## Drosophila melanogaster ATP-dependent (S)-NAD(P)H-hydrate dehydratase (Naxd) [Q9VVW8]

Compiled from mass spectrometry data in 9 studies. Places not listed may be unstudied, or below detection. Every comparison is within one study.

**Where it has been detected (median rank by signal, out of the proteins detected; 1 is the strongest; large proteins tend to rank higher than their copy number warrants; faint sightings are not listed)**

  S2R+ cells — #960 of 4200 (1 study)
  embryo — #800 of 1600 (1 study)
  preblastoderm embryo extract — #1100 of 2500 (1 study)
  head — #2200 of 5300 (3 studies, 1300 to 2600)
  prepupa — #2900 of 6900 (1 study)
  testis — #3000 of 5700 (1 study)

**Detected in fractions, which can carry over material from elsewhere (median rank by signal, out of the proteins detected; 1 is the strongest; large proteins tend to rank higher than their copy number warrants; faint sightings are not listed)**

  L2-4 cells, cytoplasm — #660 of 3300 (1 study)
  L2-4 cells, membranes — #960 of 3900 (1 study)